**Pseudomonas aeruginosa qor (Quinone oxidoreductase)**

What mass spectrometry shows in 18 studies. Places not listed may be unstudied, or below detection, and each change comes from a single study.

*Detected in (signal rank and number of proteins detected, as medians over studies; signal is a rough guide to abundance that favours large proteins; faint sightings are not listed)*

cultured cells — no. 430 of 2700 (14 studies, middle half 340 to 650)
cultured cells (Pseudomonas aeruginosa with Pseudomonas phage WCHPA-P1) — no. 540 of 3400 (1 study)
pellicle biofilm — no. 520 of 1800 (1 study)
cultured cells (Pseudomonas aeruginosa with Pseudomonas phage phiKZ) — no. 880 of 3000 (2 studies, 740 to 1000)
intracellular in epithelial cells (Pseudomonas aeruginosa with Homo sapiens) — no. 2900 of 4200 (1 study)

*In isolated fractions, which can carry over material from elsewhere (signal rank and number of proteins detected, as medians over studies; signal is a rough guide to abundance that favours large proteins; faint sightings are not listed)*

cultured cells, membranes — no. 700 of 3600 (1 study)

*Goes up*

hydrogen peroxide (2 h) vs untreated 2 h control [Pseudomonas aeruginosa clinical isolate LESB58 grown in cation-adjusted Mueller-Hinton broth]: 1.7x (n=4)

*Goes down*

carbenicillin (4 h) vs untreated 4 h control [Pseudomonas aeruginosa clinical isolate LESB58 grown in cation-adjusted Mueller-Hinton broth]: 1.6x (n=4)
nutrient-replete growth vs 48 h nitrogen starvation [Pseudomonas aeruginosa UCBPP-PA14 cells in MOPS minimal medium]: 2.5x (n=4)